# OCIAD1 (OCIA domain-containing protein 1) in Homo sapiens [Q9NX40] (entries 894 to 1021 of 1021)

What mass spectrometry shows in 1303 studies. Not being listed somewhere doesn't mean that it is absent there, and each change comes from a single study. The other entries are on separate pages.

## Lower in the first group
- day 4 vs day 0 of neuronal differentiation [H9 human embryonic stem cells differentiating into induced neurons by NGN2 induction]: 1.5-fold (n=2)
- day 6 vs day 0 of neuronal differentiation [H9 human embryonic stem cells differentiating into induced neurons by NGN2 induction]: 1.6-fold (n=2)
- day 8 vs day 0 of neuronal differentiation [H9 human embryonic stem cells differentiating into induced neurons by NGN2 induction]: 1.4-fold (n=2)
- day 12 vs day 0 of neuronal differentiation [H9 human embryonic stem cells differentiating into induced neurons by NGN2 induction]: 1.4-fold (n=2)
- pro-fibrotic conditions (no bFGF, higher seeding density) vs control (bFGF) [decellularized extracellular matrix deposited by iPSC-derived cardiac fibroblasts]: 2.6-fold (n=3)
- day 3 of neuronal differentiation vs undifferentiated iPSCs [human KOLF2.1J iPSCs differentiated into neurons in culture]: 1.6-fold (n=5)
- day 7 of neuronal differentiation vs undifferentiated iPSCs [human KOLF2.1J iPSCs differentiated into neurons in culture]: 1.5-fold (n=5)
- day 10 of neuronal differentiation vs undifferentiated iPSCs [human KOLF2.1J iPSCs differentiated into neurons in culture]: 1.8-fold (n=5)
- day 14 of neuronal differentiation vs undifferentiated iPSCs [human KOLF2.1J iPSCs differentiated into neurons in culture]: 1.7-fold (n=5); this study has 2 more such comparisons
- MYLIP knockdown vs non-targeting control [lysosomes isolated by Lyso-IP from human K562 CRISPRi cells (total lysosomal extract)]: 1.4-fold (n=3)
- day 34 vs day 22 of differentiation [kidney organoids differentiated from human induced pluripotent stem cells]: 1.8-fold (n=3)
- lymphocyte-rich hepatocellular carcinoma vs adjacent normal tissue [formalin-fixed paraffin-embedded liver tissue from patients with hepatocellular carcinoma]: 1.7-fold (n=13)
- day 15 of differentiation vs day 0, wild type [human LUHMES cells differentiated towards neurons in culture]: 1.5-fold (n=3)
- CL1-5 cell line vs CL1-0 cell line [membrane proteins from human lung adenocarcinoma cell lines]: 1.5-fold (n=3)
- NEDD4 siRNA knockdown vs control siRNA [human MDA-MB-231 breast cancer cells]: 1.4-fold (n=3)
- MDA-MB-231 triple-negative breast cancer cells vs non-tumorigenic MCF-10A cells [human MDA-MB-231 breast cancer cells vs human MCF-10A breast epithelial cells]: 1.5-fold (n=9)
- COX4I1 sgRNA vs control sgRNA [mitochondria isolated from human MOLM-13 Cas9-expressing leukemia cells]: 1.4-fold (n=3)
- neural progenitor cells vs pluripotent stem cells [neural progenitor cells differentiated from human induced pluripotent stem cells vs human induced pluripotent stem cells]: 1.9-fold (n=6)
- pancreatoblastoma vs acinar cell carcinoma [formalin-fixed paraffin-embedded pancreas tissue from people]: 1.8-fold (n=10)
- FLCN knockout vs FLCN wild-type [human RPTEC/TERT1 renal proximal tubular epithelial cells]: 1.8-fold (n=3)
- Japanese encephalitis virus infection vs mock [human SK-N-SH neuroblastoma cells]: 1.7-fold (n=3)
- West Nile virus infection vs mock [human SK-N-SH neuroblastoma cells]: 1.6-fold (n=3)
- periprosthetic joint infection vs non-infectious arthroplasty failure [sonicate fluid from arthroplasty components removed at revision surgery from people]: 1.6-fold (n=24)
- reconditioning with whole blood vs decellularized [tissue-engineered human veins]: 1.5-fold (n=15)
- etoposide-resistant WERI-ETOR vs parental WERI-RB1 [human WERI-RB1 retinoblastoma cells]: 2.7-fold (n=5)

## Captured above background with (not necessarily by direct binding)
- FLAG-AK2 pull-down vs empty vector pull-down, both SDA crosslinked in cells [anti-FLAG pull-downs from human 293 cells transfected with FLAG-AK2 vs anti-FLAG pull-downs from human 293 cells transfected with empty vector]: 4.1-fold (n=3)
- HA-EDEM2 pull-down vs empty vector pull-down [anti-HA pull-downs from human A375 melanoma cells]: 140-fold (n=3)
- COX4-Flag pull-down vs COA7 knockout control [anti-FLAG pull-downs from human cultured cells]: 4.1-fold (n=3)
- TMEM126A-Flag pull-down vs wild-type control, digitonin [anti-FLAG pull-downs from human cultured cells]: 6.7-fold (n=3)
- PHB2-BirA*-Flag pull-down vs BirA*-Flag alone [streptavidin pull-downs from human cultured cells expressing BirA*-Flag fusions]: 40-fold (n=3)
- x-alk-IAA probe with UV vs without UV [neutravidin pull-downs of clicked probe-labeled proteins from human epithelial cancer cells]: 3.3-fold (n=4)
- x-alk-TA probe with UV vs without UV [neutravidin pull-downs of clicked probe-labeled proteins from human epithelial cancer cells]: 5.4-fold (n=4)
- TOM20-miniTurbo BioID vs CPT1A-miniTurbo BioID control [streptavidin pull-downs of biotinylated proteins from human HCT116 cells expressing endogenous miniTurbo fusions]: 2.9-fold (n=2)
- wild-type Sec61b pull-down vs control pull-down [Sec61b pull-downs from human HEK293 cells]: 8.3-fold (n=2)
- wild-type Sec61b pull-down with ER stress-inducing drug vs control pull-down [Sec61b pull-downs from human HEK293 cells]: 10-fold (n=2)
- MICU1-BioID2 with biotin vs BioID2 alone with biotin [streptavidin pull-downs of biotinylated proteins from MICU1-knockout human HEK293 cells expressing MICU1-BioID2 vs streptavidin pull-downs of biotinylated proteins from MICU1-knockout human HEK293 cells expressing BioID2 alone]: 3.9-fold (n=2)
- FLAG-SFXN4 pull-down vs control pull-down [anti-FLAG pull-downs from human HEK293 cells]: 4.3-fold (n=3)
- APEX2-CFTR WT pull-down vs non-transfected cells [streptavidin pull-downs of biotinylated proteins from human HEK293 cells]: quantified only in APEX2-CFTR WT (n=3)
- COX4-FLAG pull-down vs untagged control [anti-FLAG pull-downs from human HEK293 cells]: 2.3-fold (n=3)
- SLC6A8 wild-type pull-down vs GFP alone [Strep-Tactin pull-downs from human HEK293 Jump-In cells expressing Strep-HA tagged bait]: quantified only in SLC6A8 WT (n=2)
- FLAG-TOM20 pull-down vs control pull-down [anti-FLAG pull-downs of mitochondria from human HEK293 Flp-In T-REx cells]: 7.9-fold (n=4)
- anti-TOMM20 antibody vs control IgG [antibody-guided proximity-labeling pull-downs from human HEK293T cells]: 12-fold (n=3)
- active ARL5A (Q70L) bait vs BioID2 alone [NeutrAvidin pull-downs of biotinylated proteins from human HEK293T cells expressing mitochondria-targeted BioID2 fusions]: 2.7-fold (n=3)
- active ARL5B (Q70L) bait vs BioID2 alone [NeutrAvidin pull-downs of biotinylated proteins from human HEK293T cells expressing mitochondria-targeted BioID2 fusions]: 3.8-fold (n=3)
- TOMM22-FLAG pull-down vs empty vector pull-down [anti-FLAG pull-downs from mitochondria of human HEK293T cells]: 4.3-fold (n=4)
- TOMM22-FLAG pull-down vs empty vector pull-down, both after tBu-PhoX crosslinking [anti-FLAG pull-downs from mitochondria of human HEK293T cells]: 13-fold (n=5)
- AFG3L2-His pull-down vs cells without His-tagged bait [anti-His pull-downs from human HEK293T Flp-In T-REx cells after DSP cross-linking and digitonin lysis]: 15-fold (n=4)
- AFG3L2 E408Q-His pull-down vs cells without His-tagged bait [anti-His pull-downs from human HEK293T Flp-In T-REx cells after DSP cross-linking and digitonin lysis]: 32-fold (n=4)
- WEL028 (1 µM, 48 h) probe pull-down vs DMSO vehicle, FES S700C knock-in [WEL028 probe streptavidin pull-downs from human HL-60 cells differentiated towards macrophages with PMA (16 nM, 48 h)]: quantified only in S700C WEL028 (n=3)
- probe OXS008450 (5 uM) pull-down vs DMSO vehicle [photo-affinity probe pull-downs from human HL-60 cells]: quantified only in Probe (n=3)
- probe 5a (2 µM, 1 h) vs DMSO [probe-labelled proteins enriched by NeutrAvidin pull-down from human Jurkat cells]: 14-fold (n=3)
- ARNTL pull-down vs IgG, cells in FBS [RIME pull-downs from human LNCaP prostate cancer cells]: quantified only in ARNTL FBS (n=4)
- NDP52 IP vs control IP, both irradiated [human Group 3 medulloblastoma cells]: 2.6-fold (n=3)
- 673A-MA probe pull-down vs DMSO no-probe control [streptavidin pull-downs from human cells with doxycycline-induced NRAS Q61R expression after 14 days of senescence induction]: 5.7-fold (n=4)
- GFP-LEO1 pull-down vs blocked beads, UV-irradiated cells [GFP-Trap pull-downs from human RPE1-hTERT cells expressing GFP-LEO1]: quantified only in LEO1 UV (n=4)
- OB-b3 probe (1 µM) vs null probe (20 µM) [biotin-azide Neutravidin pull-downs of photo-crosslinked probe-labelled proteins from human SJSA-1 cells]: quantified only in OB-b3 probe (n=4)
- OP-1 probe (10 µM) vs null probe (20 µM) [biotin-azide Neutravidin pull-downs of photo-crosslinked probe-labelled proteins from human SJSA-1 cells]: quantified only in OP-1 probe (n=4)
- PP-2 probe (5 µM) vs null probe (20 µM) [biotin-azide Neutravidin pull-downs of photo-crosslinked probe-labelled proteins from human SJSA-1 cells]: quantified only in PP-2 probe (n=4)
- probe PP-2 vs parent compound without probe [biotin-neutravidin enrichments of photo-crosslinked, clicked proteins from human SJSA-1 osteosarcoma cells]: quantified only in probe (n=4)
- NS2A BioID vs negative control [BioID proximity-labelled proteins from human T-REx HEK293 cells]: 18-fold (n=3)
- NS2B BioID vs negative control [BioID proximity-labelled proteins from human T-REx HEK293 cells]: 5.6-fold (n=4)
- APEX2-ULK1-K46I vs APEX2 alone, both tethered to mitochondria [APEX2 proximity-labelling streptavidin pull-downs from human U2OS Flp-In T-REx cells expressing mitochondria-anchored FRB-FIS1]: 5.6-fold (n=3)
- Rab27a-APEX2 pull-down vs NES-APEX2 pull-down [streptavidin pull-downs of biotinylated proteins from human umbilical vein endothelial cells (HUVEC)]: 3.1-fold (n=3)
- Rab3b-APEX2 pull-down vs NES-APEX2 pull-down [streptavidin pull-downs of biotinylated proteins from human umbilical vein endothelial cells (HUVEC)]: 3-fold (n=3)

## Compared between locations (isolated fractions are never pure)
- density fraction 7 (mitochondria-enriched EVs) vs fraction 4 (endo-lysosomal-enriched EVs) [extracellular vesicles isolated by density gradient from postmortem brain tissue of individuals with Alzheimer's disease]: 5.1-fold higher (n=8)
- membrane/organelle fraction vs cytosol, resting cells [Homo sapiens CD4+ T cells]: 3-fold higher (n=3)
- isolated cerebral vessels vs bulk cortical tissue [cortical brain tissue of healthy adult humans]: 1.8-fold lower (n=4)
- cultured fibroblasts vs cultured keratinocytes [Homo sapiens]: 1.8-fold lower (n=5)
- fibroblastic foci vs IPF alveoli [laser-capture microdissected formalin-fixed lung tissue from humans]: 7.1-fold lower (n=12)
- fibroblasts vs iPSCs [Homo sapiens]: 1.6-fold lower (n=3)
- nuclear vs cytoplasmic fraction, mock-infected [Homo sapiens foreskin fibroblasts]: 1.9-fold higher (n=3)
- nuclear fraction vs cytoplasmic fraction [Homo sapiens HEK293F cells]: 3.4-fold higher (n=4)
- microsomes vs cell lysate [human HEK293T cells expressing cleavable epitope-tagged SEC61b]: 1.5-fold lower (n=3)
- HepG2 cells vs PH5CH hepatocytes [Homo sapiens]: 1.7-fold lower (n=3)
- HT-29 cells vs iPSCs [Homo sapiens]: 1.7-fold lower (n=3)
- Huh-7 Lunet hepatoma cells vs HEK293 cells [Homo sapiens]: 1.9-fold lower (n=4)
- neurites vs somata, wild-type ZNF804A [Homo sapiens iPSC-derived cortical neurons]: 1.6-fold lower (n=5)
- KURAMOCHI vs NIHOVCAR3 cells [Homo sapiens]: 1.8-fold lower (n=6)
- KURAMOCHI vs CAOV3 cells [Homo sapiens]: 2.5-fold lower (n=6)
- liver sinusoidal endothelial cells vs hepatocytes [Homo sapiens]: 7.7-fold lower (n=3)
- MoVes vs small EVs [extracellular vesicles from human MDA-MB-231 breast cancer cells]: 63-fold higher (n=3)
- nucleus vs whole cell input [human neural stem cells]: 2-fold lower (n=4)
- islets vs exocrine tissue, non-pregnant [Homo sapiens]: 1.5-fold higher (n=6)
- stroma vs tumor epithelium [Homo sapiens]: 1.8-fold lower (n=15)
- PC3 vs 22RV1 cells, both vehicle controls in full medium [Homo sapiens]: 2-fold lower (n=2)
- RKO cells vs iPSCs [Homo sapiens]: 1.4-fold lower (n=3)
- SCC-25 cells vs HSC-6 cells [Homo sapiens]: 2.5-fold lower (n=3)
- white matter vs cortex in control brain [laser-microdissected formalin-fixed post-mortem human brain tissue]: 2.5-fold lower (n=3)

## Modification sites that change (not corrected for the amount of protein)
- K101 acetylation (Q9NX40): HDAC3 knockout with catalytically inactive HDAC3 vs wild type [human HAP1 cells]: 1.8-fold lower (n=3)
- K104 acetylation (Q9NX40): HDAC3 knockout with catalytically inactive HDAC3 vs wild type [human HAP1 cells]: 1.4-fold lower (n=3)
- K72 acetylation (Q9NX40): HDAC3 knockout with catalytically inactive HDAC3 vs wild type [human HAP1 cells]: 1.4-fold lower (n=3)
- K96 acetylation (Q9NX40): HDAC3 knockout with catalytically inactive HDAC3 vs wild type [human HAP1 cells]: 1.5-fold lower (n=3)
- S108 phosphorylation (Q9NX40): hypoxia and glucose deprivation vs normoxia and glucose-replete [human 5637 bladder cancer cells]: quantified only in 5637 normoxia (n=3)
- S108 phosphorylation (Q9NX40): MRTX1257 (24 h) vs DMSO [human NCI-H358 lung cancer cells]: 1.4-fold higher (n=4)
- S108 phosphorylation (Q9NX40): Salmonella infection for 2 h vs 30 min [human HCT116 cells]: 1.7-fold lower (n=3)
- S108 phosphorylation (Q9NX40): activation for 18 h vs unstimulated [human Jurkat T cells]: 1.8-fold higher (n=3)
- S108 phosphorylation (Q9NX40): PIM3 overexpression vs control [human liver cancer cells]: 3-fold higher (n=3)
- S108 phosphorylation (Q9NX40): tamoxifen-resistant (TAMR) vs parental, both serum-starved and unstimulated [human MCF7 breast cancer cells]: 3.2-fold lower (n=3)
- S108 phosphorylation (Q9NX40): PPP1R9B knockout vs parental cells [human MDA-MB-231 breast cancer cells]: 4.8-fold higher (n=3)
- S108 phosphorylation (Q9NX40): MRTX1257 (24 h) vs DMSO [human MIA PaCa-2 pancreatic cancer cells]: 1.5-fold lower (n=4)
- S108 phosphorylation (Q9NX40): copanlisib (24 h) vs vehicle control (24 h) [human pancreatic ductal adenocarcinoma cells]: 2.3-fold lower (n=3)
- S108 phosphorylation (Q9NX40): USP7 inhibitor (4 h) vs untreated [human retinal pigment epithelial cells]: 1.4-fold lower (n=2)
- S108 phosphorylation (Q9NX40): DYRK1B-SFB overexpression (doxycycline, 36 h) vs DYRK1B control line [human RPE1 epithelial cells]: 1.9-fold lower (n=2)
- S108 phosphorylation (Q9NX40): DYRK1A(WT)-SFB overexpression vs parental [human RPE-1 retinal pigment epithelial cells]: 1.5-fold lower (n=4)
- S108 phosphorylation (Q9NX40): kinase-dead DYRK1A(K188R)-SFB vs wild-type DYRK1A-SFB overexpression [human RPE-1 retinal pigment epithelial cells]: 1.7-fold higher (n=4)
- S108 phosphorylation (Q9NX40): 4 days vs 0 min of differentiation [human pluripotent stem cells differentiating into cerebral organoids]: 2.3-fold lower (n=4)
- S108 phosphorylation (Q9NX40): 8 days vs 0 min of differentiation [human pluripotent stem cells differentiating into cerebral organoids]: 2.7-fold lower (n=4)
- S108 phosphorylation (Q9NX40): MRTX1257 (72 h) vs DMSO [human SW837 colorectal cancer cells]: 1.9-fold lower (n=4)
- S122 phosphorylation (Q9NX40): DYRK1B-SFB overexpression (doxycycline, 36 h) vs DYRK1B control line [human RPE1 epithelial cells]: 1.8-fold lower (n=2)
- S122 phosphorylation (Q9NX40): 2 µM rosiglitazone vs solvent control [differentiated human SGBS adipocytes at day 12]: 1.8-fold higher (n=4)
- S123 phosphorylation (Q9NX40): hypoxia and glucose deprivation vs normoxia and glucose-replete [human 5637 bladder cancer cells]: 1.5-fold lower (n=3)
- S123 phosphorylation (Q9NX40): 2 µM rosiglitazone vs solvent control [differentiated human SGBS adipocytes at day 12]: 3.4-fold higher (n=4)
- S123 phosphorylation (Q9NX40): 4 days vs 0 min of differentiation [human pluripotent stem cells differentiating into cerebral organoids]: 1.4-fold lower (n=4)
- S123 phosphorylation (Q9NX40): 8 days vs 0 min of differentiation [human pluripotent stem cells differentiating into cerebral organoids]: 1.4-fold lower (n=4)
- S209 phosphorylation (Q9NX40): vvDD-IL2 vaccinia virus infection vs mock [human PANC-1 pancreatic carcinoma cells]: 1.4-fold higher (n=4)
- S209 phosphorylation (Q9NX40): copanlisib plus subasumstat (24 h) vs vehicle control (24 h) [human pancreatic ductal adenocarcinoma cells]: 1.8-fold higher (n=3)
- S209 phosphorylation (Q9NX40): okadaic acid vs untreated [human retinal pigment epithelial cells]: 1.6-fold higher (n=3)
- S213 phosphorylation (Q9NX40): okadaic acid vs untreated [human retinal pigment epithelial cells]: 6.8-fold higher (n=3)
- T198 phosphorylation (Q9NX40): vvDD-IL2 vaccinia virus infection vs mock [human PANC-1 pancreatic carcinoma cells]: 1.4-fold higher (n=4)
- Y199 tyrosine phosphorylation (Q9NX40): CSK inhibitor (15 min) vs DMSO [human DOHH2 B-cell lymphoma cells]: 1.6-fold lower (n=3)
- Y199 tyrosine phosphorylation (Q9NX40): CSK inhibitor (120 min) vs DMSO [human DOHH2 B-cell lymphoma cells]: 2.4-fold lower (n=3)
- Y199 tyrosine phosphorylation (Q9NX40): CSK inhibitor (15 min) vs DMSO [human HBL1 B-cell lymphoma cells]: 1.5-fold lower (n=3)
- Y199 tyrosine phosphorylation (Q9NX40): CSK inhibitor (120 min) vs DMSO [human HBL1 B-cell lymphoma cells]: 1.9-fold lower (n=3)
- Y199 phosphorylation (Q9NX40): imatinib-resistant ImR vs parental K562, both drug-free [human K562 chronic myeloid leukemia cells and their imatinib-resistant derivative ImR]: 1.9-fold higher (n=4)
- Y199 phosphorylation (Q9NX40): Src expression vs mock [human SW620 colon cancer cells transduced with retroviral vectors]: 7.1-fold higher (n=2)
- Y199 tyrosine phosphorylation (Q9NX40): CSK inhibitor (15 min) vs DMSO [human TMD8 B-cell lymphoma cells]: 3.7-fold lower (n=3)
- Y199 tyrosine phosphorylation (Q9NX40): CSK inhibitor (120 min) vs DMSO [human TMD8 B-cell lymphoma cells]: 3-fold lower (n=3)
- Y210 phosphorylation (Q9NX40): 10% serum (10 min) vs untreated [human cardiac myocytes (HCM) in culture]: 6.7-fold higher (n=4)